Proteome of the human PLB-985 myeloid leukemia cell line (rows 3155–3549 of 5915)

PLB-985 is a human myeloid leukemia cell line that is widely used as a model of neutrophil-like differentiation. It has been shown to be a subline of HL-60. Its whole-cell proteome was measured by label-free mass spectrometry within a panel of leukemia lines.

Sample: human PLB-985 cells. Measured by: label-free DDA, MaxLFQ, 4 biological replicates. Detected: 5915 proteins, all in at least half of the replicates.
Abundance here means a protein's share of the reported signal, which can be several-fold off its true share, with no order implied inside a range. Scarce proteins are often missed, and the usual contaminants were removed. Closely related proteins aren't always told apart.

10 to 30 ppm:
  Alpha- and gamma-adaptin-binding protein p34 (AAGAB)
  Lysophosphatidylserine lipase ABHD12 (ABHD12)
  Active breakpoint cluster region-related protein (ABR)
  Arf-GAP with coiled-coil, ANK repeat and PH domain-containing protein 1 (ACAP1)
  Malonate--CoA ligase ACSF3, mitochondrial (ACSF3)
  Long-chain-fatty-acid--CoA ligase 5 (ACSL5)
  Acetyl-coenzyme A synthetase, cytoplasmic (ACSS2)
  Afadin (AFDN)
  Acylglycerol kinase, mitochondrial (AGK)
  Adenylate kinase 4, mitochondrial (AK4)
  RAC-alpha serine/threonine-protein kinase (AKT1)
  Ankyrin repeat domain-containing protein 17 (ANKRD17)
  Serine/threonine-protein phosphatase 6 regulatory ankyrin repeat subunit A (ANKRD28)
  Amyloid beta precursor like protein 2 (APLP2)
  DNA dC->dU-editing enzyme APOBEC-3B (APOBEC3B)
  Arf-GAP with Rho-GAP domain, ANK repeat and PH domain-containing protein 3 (ARAP3)
  Rho GTPase-activating protein 35 (ARHGAP35)
  Rho GTPase-activating protein 9 (ARHGAP9)
  AT-rich interactive domain-containing protein 1B (ARID1B)
  Armadillo repeat-containing protein 10 (ARMC10)
  Beta-arrestin-2 (ARRB2)
  Arrestin domain-containing protein 1 (ARRDC1)
  Activating signal cointegrator 1 complex subunit 2 (ASCC2)
  Histone chaperone ASF1A (ASF1A)
  Argininosuccinate lyase (ASL)
  Aspartyl/asparaginyl beta-hydroxylase (ASPH)
  ATPase family AAA domain-containing protein 3B (ATAD3B)
  Cyclic AMP-dependent transcription factor ATF-1 (ATF1)
  Cyclic AMP-dependent transcription factor ATF-2 (ATF2)
  Serine-protein kinase ATM (ATM)
  V-type proton ATPase subunit S1 (ATP6AP1)
  Ataxin-2 (ATXN2)
  Aurora kinase A (AURKA)
  Aurora kinase B (AURKB)
  B-cell receptor-associated protein 29 (BCAP29)
  Breakpoint cluster region protein (BCR)
  Mitochondrial chaperone BCS1 (BCS1L)
  Golgi-resident adenosine 3',5'-bisphosphate 3'-phosphatase (BPNT2)
  Bromodomain-containing protein 8 (BRD8)
  ADP-ribosyl cyclase/cyclic ADP-ribose hydrolase 2 (BST1)
  Mitotic checkpoint serine/threonine-protein kinase BUB1 beta (BUB1B)
  UPF0449 protein C19orf25 (C19orf25)
  Voltage-dependent calcium channel subunit alpha-2/delta-1 (CACNA2D1)
  Caspase-4 (CASP4)
  E3 SUMO-protein ligase CBX4 (CBX4)
  Coiled-coil domain-containing protein 9 (CCDC9)
  Cyclin-A2 (CCNA2)
  G2/mitotic-specific cyclin-B1 (CCNB1)
  Cyclin-K (CCNK)
  CD82 antigen (CD82)
  Translation initiation factor eIF2 assembly protein (CDC123)
  Cell division cycle protein 16 homolog (CDC16)
  Cell division control protein 45 homolog (CDC45)
  Cyclin-dependent kinase 4 (CDK4)
  Cyclin-dependent kinase 9 (CDK9)
  CCAAT/enhancer-binding protein alpha (CEBPA)
  Centromere protein C (CENPC)
  CGG triplet repeat-binding protein 1 (CGGBP1)
  MICOS complex subunit MIC25 (CHCHD6)
  Chromodomain-helicase-DNA-binding protein 3 (CHD3)
  Chromodomain-helicase-DNA-binding protein 7 (CHD7)
  Chitinase-3-like protein 1 (CHI3L1)
  Charged multivesicular body protein 1b (CHMP1B)
  Charged multivesicular body protein 7 (CHMP7)
  Calcineurin B homologous protein 1 (CHP1)
  Chromosome transmission fidelity protein 18 homolog (CHTF18)
  Cytosolic iron-sulfur assembly component 2A (CIAO2A)
  Protein CIP2A (CIP2A)
  Citron Rho-interacting kinase (CIT)
  Cyclin-dependent kinases regulatory subunit 2 (CKS2)
  Cap-specific mRNA (nucleoside-2'-O-)-methyltransferase 1 (CMTR1)
  CCR4-NOT transcription complex subunit 2 (CNOT2)
  Centriolin (CNTRL)
  Cytochrome c oxidase assembly factor 3 homolog, mitochondrial (COA3)
  Conserved oligomeric Golgi complex subunit 1 (COG1)
  Conserved oligomeric Golgi complex subunit 7 (COG7)
  COMM domain-containing protein 1 (COMMD1)
  COMM domain-containing protein 10 (COMMD10)
  Cytochrome c oxidase assembly protein COX20, mitochondrial (COX20)
  Copine-2 (CPNE2)
  Cleavage and polyadenylation specificity factor subunit 4 (CPSF4)
  EF-hand calcium-binding domain-containing protein 4B (CRACR2A)
  CREB-binding protein (CREBBP)
  Protein disulfide isomerase CRELD2 (CRELD2)
  Cytokine receptor-like factor 3 (CRLF3)
  Casein kinase I isoform delta (CSNK1D)
  Cathepsin Z (CTSZ)
  Cullin-4B (CUL4B)
  Protein CUSTOS (CUSTOS)
  Uncharacterized protein CXorf38 (CXorf38)
  ATP-dependent RNA helicase DDX55 (DDX55)
  Peroxisomal 2,4-dienoyl-CoA reductase [(3E)-enoyl-CoA-producing] (DECR2)
  Deoxyribose-phosphate aldolase (DERA)
  Deoxyhypusine synthase (DHPS)
  ATP-dependent RNA helicase DHX33 (DHX33)
  Disco-interacting protein 2 homolog B (DIP2B)
  Disks large homolog 1 (DLG1)
  Disks large-associated protein 5 (DLGAP5)
  Distal membrane-arm assembly complex protein 1 (DMAC1)
  DNA methyltransferase 1-associated protein 1 (DMAP1)
  DnaJ homolog subfamily C member 10 (DNAJC10)
  DnaJ homolog subfamily C member 21 (DNAJC21)
  Dedicator of cytokinesis protein 7 (DOCK7)
  Protein DOP1B (DOP1B)
  UDP-N-acetylglucosamine--dolichyl-phosphate N-acetylglucosaminephosphotransferase (DPAGT1)
  Diphthine methyl ester synthase (DPH5)
  Dolichol-phosphate mannosyltransferase subunit 3 (DPM3)
  Dystonin (DST)
  Cytoplasmic dynein 1 light intermediate chain 2 (DYNC1LI2)
  ER degradation-enhancing alpha-mannosidase-like protein 3 (EDEM3)
  Elongation factor 1-alpha 2 (EEF1A2)
  Egl nine homolog 1 (EGLN1)
  Probable RNA-binding protein EIF1AD (EIF1AD)
  Eukaryotic translation initiation factor 4E-binding protein 1 (EIF4EBP1)
  EARP and GARP complex-interacting protein 1 (EIPR1)
  Engulfment and cell motility protein 2 (ELMO2)
  ER membrane protein complex subunit 8 (EMC8)
  Echinoderm microtubule-associated protein-like 2 (EML2)
  Band 4.1-like protein 2 (EPB41L2)
  GTPase Era, mitochondrial (ERAL1)
  3'-5' exoribonuclease 1 (ERI1)
  Exosome complex component RRP46 (EXOSC5)
  FAS-associated death domain protein (FADD)
  Acyl-CoA (8-3)-desaturase (FADS1)
  Protein FAM98A (FAM98A)
  RNA 2'-O-methyltransferase FBLL1 (FBLL1)
  Ferrochelatase, mitochondrial (FECH)
  Four and a half LIM domains protein 1 (FHL1)
  FYN-binding protein 1 (FYB1)
  Gamma-aminobutyric acid receptor-associated protein-like 2 (GABARAPL2)
  GA-binding protein subunit beta-1 (GABPB1)
  N-acetylgalactosamine kinase (GALK2)
  Glutamyl-tRNA(Gln) amidotransferase subunit B, mitochondrial (GATB)
  Glycerophosphodiester phosphodiesterase 1 (GDE1)
  GH3 domain-containing protein (GHDC)
  Growth hormone-inducible transmembrane protein (GHITM)
  DNA replication complex GINS protein SLD5 (GINS4)
  Glucosamine 6-phosphate N-acetyltransferase (GNPNAT1)
  GPALPP motifs-containing protein 1 (GPALPP1)
  GPN-loop GTPase 1 (GPN1)
  General transcription factor IIH subunit 2 (GTF2H2/GTF2H2C)
  Very-long-chain (3R)-3-hydroxyacyl-CoA dehydratase 2 (HACD2)
  2-hydroxyacyl-CoA lyase 1 (HACL1)
  Haloacid dehalogenase-like hydrolase domain-containing protein 2 (HDHD2)
  Probable E3 ubiquitin-protein ligase HERC4 (HERC4)
  Protein Hikeshi (HIKESHI)
  High mobility group protein 20A (HMG20A)
  Protein Hook homolog 3 (HOOK3)
  Histone PARylation factor 1 (HPF1)
  Heat shock factor protein 1 (HSF1)
  Gamma-interferon-inducible lysosomal thiol reductase (IFI30)
  Interferon-induced 35 kDa protein (IFI35)
  Inositol monophosphatase 2 (IMPA2)
  Inner centromere protein (INCENP)
  Integrator complex subunit 14 (INTS14)
  Integrator complex subunit 6 (INTS6)
  Integrator complex subunit 7 (INTS7)
  Integrator complex subunit 9 (INTS9)
  Interleukin-1 receptor-associated kinase 3 (IRAK3)
  Interferon regulatory factor 3 (IRF3)
  Immunity-related GTPase family Q protein (IRGQ)
  Insulin receptor substrate 2 (IRS2)
  Isochorismatase domain-containing protein 2 (ISOC2)
  Intersectin-2 (ITSN2)
  Histone acetyltransferase KAT8 (KAT8)
  Kelch repeat and BTB domain-containing protein 11 (KBTBD11)
  ER lumen protein-retaining receptor 1 (KDELR1)
  Lysine-specific demethylase 2A (KDM2A)
  3-ketodihydrosphingosine reductase (KDSR)
  Alpha-ketoglutarate dehydrogenase component 4 (KGD4)
  Uncharacterized protein KIAA1143 (KIAA1143)
  Uncharacterized protein KIAA2013 (KIAA2013)
  Kinesin-like protein KIF20A (KIF20A)
  Kinesin-like protein KIF20B (KIF20B)
  Histone-lysine N-methyltransferase 2D (KMT2D)
  L-2-hydroxyglutarate dehydrogenase, mitochondrial (L2HGDH)
  LanC-like protein 2 (LANCL2)
  Inner nuclear membrane protein Man1 (LEMD3)
  LIM domain-containing protein 1 (LIMD1)
  Leucine-rich repeat flightless-interacting protein 2 (LRRFIP2)
  Leucine-rich repeat and WD repeat-containing protein 1 (LRWD1)
  Lymphocyte antigen 75 (LY75)
  Lysophospholipase-like protein 1 (LYPLAL1)
  Lysosomal-trafficking regulator (LYST)
  Leucine zipper transcription factor-like protein 1 (LZTFL1)
  Beta-mannosidase (MANBA)
  Acyl-coenzyme A thioesterase MBLAC2 (MBLAC2)
  Malignant T-cell-amplified sequence 1 (MCTS1)
  Enoyl-[acyl-carrier-protein] reductase, mitochondrial (MECR)
  Mediator of RNA polymerase II transcription subunit 23 (MED23)
  tRNA (guanine-N(7)-)-methyltransferase (METTL1)
  tRNA N(3)-cytidine methyltransferase METTL2B (METTL2B/METTL2A)
  Mitochondrial fission factor (MFF)
  MIT domain-containing protein 1 (MITD1)
  Alternative protein MKKS (MKKS)
  E3 ubiquitin-protein ligase makorin-2 (MKRN2)
  Membrane protein MLC1 (MLC1)
  Protein ENL (MLLT1)
  CDK-activating kinase assembly factor MAT1 (MNAT1)
  ATPase MORC2 (MORC2)
  M-phase phosphoprotein 8 (MPHOSPH8)
  C-type mannose receptor 2 (MRC2)
  Maestro heat-like repeat-containing protein family member 1 (MROH1)
  Large ribosomal subunit protein bL21m (MRPL21)
  Large ribosomal subunit protein uL22m (MRPL22)
  Large ribosomal subunit protein bL28m (MRPL28)
  Large ribosomal subunit protein mL41 (MRPL41)
  Large ribosomal subunit protein mL55 (MRPL55)
  Small ribosomal subunit protein uS10m (MRPS10)
  Small ribosomal subunit protein uS12m (MRPS12)
  Small ribosomal subunit protein uS14m (MRPS14)
  DNA mismatch repair protein Msh3 (MSH3)
  Methionine-R-sulfoxide reductase B3 (MSRB3)
  NADH-ubiquinone oxidoreductase chain 4 (MT-ND4)
  Methionine synthase reductase (MTRR)
  Nuclear cap-binding protein subunit 2 (NCBP2)
  Nuclear cap-binding protein subunit 3 (NCBP3)
  Neurochondrin (NCDN)
  Protein NDRG1 (NDRG1)
  NADH dehydrogenase [ubiquinone] 1 alpha subcomplex subunit 3 (NDUFA3)
  NADH dehydrogenase [ubiquinone] 1 alpha subcomplex assembly factor 3 (NDUFAF3)
  NADH dehydrogenase [ubiquinone] 1 beta subcomplex subunit 1 (NDUFB1)
  Adaptin ear-binding coat-associated protein 2 (NECAP2)
  NF-kappa-B inhibitor beta (NFKBIB)
  Peptide-N(4)-(N-acetyl-beta-glucosaminyl)asparagine amidase (NGLY1)
  Nucleoside diphosphate kinase 3 (NME3)
  NmrA-like family domain-containing protein 1 (NMRAL1)
  H/ACA ribonucleoprotein complex subunit 3 (NOP10)
  Nuclear receptor-binding protein (NRBP1)
  Ribosome biogenesis protein NSA2 homolog (NSA2)
  Histone-lysine N-methyltransferase NSD3 (NSD3)
  5-cytosine rRNA methyltransferase NSUN4 (NSUN4)
  5'(3')-deoxyribonucleotidase, cytosolic type (NT5C)
  NudC domain-containing protein 3 (NUDCD3)
  Nucleotide triphosphate diphosphatase NUDT15 (NUDT15)
  Acyl-coenzyme A diphosphatase NUDT19 (NUDT19)
  Bis(5'-nucleosyl)-tetraphosphatase [asymmetrical] (NUDT2)
  Diphosphoinositol polyphosphate phosphohydrolase 2 (NUDT4)
  Protein O-GlcNAcase (OGA)
  Origin recognition complex subunit 4 (ORC4)
  Oxysterol-binding protein-related protein 1 (OSBPL1A)
  OTU domain-containing protein 4 (OTUD4)
  Polyadenylate-binding protein-interacting protein 2 (PAIP2)
  Serine/threonine-protein kinase PAK 1 (PAK1)
  PALM2-AKAP2 fusion protein (PALM2AKAP2)
  PAN2-PAN3 deadenylation complex subunit PAN3 (PAN3)
  4'-phosphopantetheine phosphatase (PANK4)
  POZ-, AT hook-, and zinc finger-containing protein 1 (PATZ1)
  Lymphokine-activated killer T-cell-originated protein kinase (PBK)
  PCNA-associated factor (PCLAF)
  Prenylcysteine oxidase 1 (PCYOX1)
  Peflin (PEF1)
  Geranylgeranyl transferase type-1 subunit beta (PGGT1B)
  Phosphorylated adapter RNA export protein (PHAX)
  PH-interacting protein (PHIP)
  Phosphorylase b kinase regulatory subunit alpha, liver isoform (PHKA2)
  Phosphatidylinositol 3-kinase catalytic subunit type 3 (PIK3C3)
  PIN2/TERF1-interacting telomerase inhibitor 1 (PINX1)
  Phosphatidylinositol transfer protein alpha isoform (PITPNA)
  Cytosolic phospholipase A2 (PLA2G4A)
  Putative phospholipase B-like 2 (PLBD2)
  Pleckstrin homology domain-containing family O member 2 (PLEKHO2)
  Arginine/serine-rich protein PNISR (PNISR)
  Protein O-glucosyltransferase 1 (POGLUT1)
  Protein O-glucosyltransferase 3 (POGLUT3)
  DNA-directed RNA polymerase II subunit RPB7 (POLR2G)
  DNA-directed RNA polymerase II subunit RPB11-a (POLR2J/POLR2J2/POLR2J3)
  DNA-directed RNA polymerase III subunit RPC3 (POLR3C)
  DNA-directed RNA polymerase III subunit RPC5 (POLR3E)
  Liprin-alpha-1 (PPFIA1)
  RING-type E3 ubiquitin-protein ligase PPIL2 (PPIL2)
  Protein phosphatase 1B (PPM1B)
  Serine/threonine-protein phosphatase 2A 56 kDa regulatory subunit gamma isoform (PPP2R5C)
  Proline-serine-threonine phosphatase-interacting protein 1 (PSTPIP1)
  Protein tyrosine phosphatase receptor type C-associated protein (PTPRCAP)
  Pumilio homolog 2 (PUM2)
  Ras-related protein Rab-9A (RAB9A)
  Rab-like protein 3 (RABL3)
  E3 ubiquitin-protein ligase RAD18 (RAD18)
  RAF proto-oncogene serine/threonine-protein kinase (RAF1)
  RalA-binding protein 1 (RALBP1)
  Ral GTPase-activating protein subunit alpha-2 (RALGAPA2)
  Retinoblastoma-binding protein 5 (RBBP5)
  RNA-binding protein 33 (RBM33)
  E3 ubiquitin-protein ligase RBX1 (RBX1)
  RCC1-like G exchanging factor-like protein (RCC1L)
  Raftlin (RFTN1)
  Regulator of G-protein signaling 10 (RGS10)
  Regulator of G-protein signaling 14 (RGS14)
  RAB7A-interacting MON1-CCZ1 complex subunit 1 (RIMOC1)
  Ribosomal oxygenase 2 (RIOX2)
  E3 ubiquitin-protein ligase RNF113A (RNF113A)
  E3 ubiquitin-protein ligase RING2 (RNF2)
  Protein XRP2 (RP2)
  Large ribosomal subunit protein eL37 (RPL37)
  Ribosomal protein S6 kinase beta-1 (RPS6KB1)
  Regulatory-associated protein of mTOR (RPTOR)
  Pseudouridylate synthase RPUSD2 (RPUSD2)
  Lysine-specific demethylase RSBN1L (RSBN1L)
  Histone deacetylase complex subunit SAP130 (SAP130)
  DNA-binding protein SATB1 (SATB1)
  Splicing regulator SDE2 (SDE2)
  Stromal cell-derived factor 2 (SDF2)
  Protein transport protein Sec24B (SEC24B)
  Selenoprotein F (SELENOF)
  Septin-8 (SEPTIN8)
  Serine hydroxymethyltransferase, cytosolic (SHMT1)
  Leucine-rich repeat protein SHOC-2 (SHOC2)
  Histone RNA hairpin-binding protein (SLBP)
  Adenosine 3'-phospho 5'-phosphosulfate transporter 1 (SLC35B2)
  Solute carrier family 38 member 10 (SLC38A10)
  Sodium-coupled neutral amino acid transporter 5 (SLC38A5)
  Zinc transporter SLC39A7 (SLC39A7)
  Mothers against decapentaplegic homolog 3 (SMAD3)
  SWI/SNF-related matrix-associated actin-dependent regulator of chromatin subfamily A containing DEAD/H box 1 (SMARCAD1)
  SWI/SNF-related matrix-associated actin-dependent regulator of chromatin subfamily D member 1 (SMARCD1)
  Structural maintenance of chromosomes protein 5 (SMC5)
  Survival motor neuron protein (SMN1)
  Sorting nexin-17 (SNX17)
  Transcription factor Sp1 (SP1)
  Transcription factor Sp3 (SP3)
  Sperm-associated antigen 5 (SPAG5)
  Sperm-associated antigen 7 (SPAG7)
  Kinetochore protein Spc24 (SPC24)
  Signal recognition particle 19 kDa protein (SRP19)
  CMP-N-acetylneuraminate-beta-galactosamide-alpha-2,3-sialyltransferase 4 (ST3GAL4)
  STAM-binding protein (STAMBP)
  Signal transducer and activator of transcription 5A (STAT5A)
  Signal transducer and activator of transcription 6 (STAT6)
  Double-stranded RNA-binding protein Staufen homolog 2 (STAU2)
  Metalloreductase STEAP3 (STEAP3)
  Serine/threonine-protein kinase 24 (STK24)
  SURP and G-patch domain-containing protein 1 (SUGP1)
  SUZ RNA-binding domain-containing (SZRD1)
  TGF-beta-activated kinase 1 and MAP3K7-binding protein 1 (TAB1)
  Phosphatidate cytidylyltransferase, mitochondrial (TAMM41)
  TBC1 domain family member 13 (TBC1D13)
  Tyrosyl-DNA phosphodiesterase 1 (TDP1)
  Alpha-globin transcription factor CP2 (TFCP2)
  Protein THEM6 (THEM6)
  Protein THEMIS2 (THEMIS2)
  Probable tRNA(His) guanylyltransferase (THG1L)
  Protein timeless homolog (TIMELESS)
  Serine/threonine-protein kinase tousled-like 2 (TLK2)
  Transmembrane emp24 domain-containing protein 1 (TMED1)
  Transmembrane protein 11, mitochondrial (TMEM11)
  Transmembrane protein 87A (TMEM87A)
  Tumor necrosis factor alpha-induced protein 2 (TNFAIP2)
  Toll-interacting protein (TOLLIP)
  Target of Myb1 membrane trafficking protein (TOM1)
  Torsin-1B (TOR1B)
  TraB domain-containing protein (TRABD)
  Trafficking protein particle complex subunit 5 (TRAPPC5)
  TP53-regulated inhibitor of apoptosis 1 (TRIAP1)
  Transcription intermediary factor 1-alpha (TRIM24)
  Tripartite motif-containing protein 26 (TRIM26)
  E3 ubiquitin-protein ligase TRIM56 (TRIM56)
  Thyroid receptor-interacting protein 11 (TRIP11)
  Activating signal cointegrator 1 (TRIP4)
  tRNA (guanine(10)-N(2))-methyltransferase TRMT11 (TRMT11)
  TSC22 domain family protein 4 (TSC22D4)
  Tumor susceptibility gene 101 protein (TSG101)
  Tubulin alpha-8 chain (TUBA8)
  Tubulin beta-2B chain (TUBB2B)
  Terminal uridylyltransferase 7 (TUT7)
  Ubiquitin-conjugating enzyme E2 A (UBE2A)
  Ubiquitin-conjugating enzyme E2 J1 (UBE2J1)
  Ubiquitin-conjugating enzyme E2 variant 2 (UBE2V2)
  Ubiquitin-conjugating enzyme E2 Z (UBE2Z)
  Ubiquitin conjugation factor E4 B (UBE4B)
  Ubiquitin-like protein 4A (UBL4A)
  Uracil-DNA glycosylase (UNG)
  Ubiquinol-cytochrome c reductase complex assembly factor 1 (UQCC1)
  Ubiquinol-cytochrome c reductase complex assembly factor 2 (UQCC2)
  Unconventional prefoldin RPB5 interactor 1 (URI1)
  Ubiquitin-related modifier 1 (URM1)
  Ubiquitin carboxyl-terminal hydrolase 4 (USP4)
  Spermatogenesis-defective protein 39 homolog (VIPAS39)
  Vitamin K epoxide reductase complex subunit 1-like protein 1 (VKORC1L1)
  Vacuolar ATPase assembly integral membrane protein VMA21 (VMA21)
  Vacuolar protein sorting-associated protein 28 homolog (VPS28)
  Vacuolar protein sorting-associated protein 33B (VPS33B)
  Tryptophan--tRNA ligase, mitochondrial (WARS2)
  WD repeat-containing protein 44 (WDR44)
  WD repeat-containing protein 48 (WDR48)
  Exportin-6 (XPO6)
  5'-3' exoribonuclease 1 (XRN1)
  Carbohydrate deacetylase (YDJC)
  Zinc finger and BTB domain-containing protein 7A (ZBTB7A)
  Zinc finger CCHC domain-containing protein 3 (ZCCHC3)
  mRNA decay activator protein ZFP36L2 (ZFP36L2)
  Zinc finger CCCH-type with G patch domain-containing protein (ZGPAT)
  Zinc finger MYM-type protein 2 (ZMYM2)
  Zinc finger protein 787 (ZNF787)
  Box C/D snoRNA protein 1 (ZNHIT6)